**Metabolites identified across tissues of the shrub Stachyurus yunnanensis by LC-MS/MS**

Stachyurus yunnanensis is a flowering shrub of the family Stachyuraceae, native to southwestern China. Extracts from several of its tissues were pooled and analysed by liquid chromatography with tandem mass spectrometry, and compounds were named by matching their fragment spectra to reference libraries. Such matching favours common, well-catalogued compounds, so the list is a partial inventory and not a full metabolome.

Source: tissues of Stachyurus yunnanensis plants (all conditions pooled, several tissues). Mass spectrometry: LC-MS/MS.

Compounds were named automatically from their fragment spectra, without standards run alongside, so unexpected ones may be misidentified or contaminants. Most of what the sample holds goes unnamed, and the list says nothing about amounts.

2-Isopropylmalic acid; 3,4-Di-O-galloylquinic acid; 3-Phenyllactic acid; 4-Oxododecanedioic acid; 5'-Methylthioadenosine; Adenine; Arginine; Aspartic acid; Azelaic acid; Caffeoylquinic acid; Choline; Citric acid; Dehydroascorbic acid; Ecdysterone; Ellagic acid; Epigallocatechin; Eucomic acid; Feruloyl malate; Gallic acid; Glutamine.
Guanosine; Indolelactic acid; Jasmonic acid; Loliolide; Makisterone A; Malic acid; Methyl gallate; N-Acetylphenylalanine; N6-Threonylcarbamoyladenosine; Pantothenic acid; Phenylalanine; Phenylalanylvaline; Pinoresinol; Piscidic acid; Quinic acid; Sebacic acid; Sinapaldehyde; Suberic acid; Syringaldehyde; Syringic acid.
Theogallin; Tryptophan; Vicenin 2.

Gallic acid derivatives are prominent: gallic acid, methyl gallate, theogallin, 3,4-di-O-galloylquinic acid and ellagic acid, the building blocks of hydrolysable tannins, appear alongside the flavan-3-ol epigallocatechin. Phenylpropanoid and lignin-related compounds such as syringaldehyde, sinapaldehyde, syringic acid and the lignan pinoresinol also feature. The plant steroids ecdysterone and makisterone A are phytoecdysteroids, insect moulting hormones that many plants make.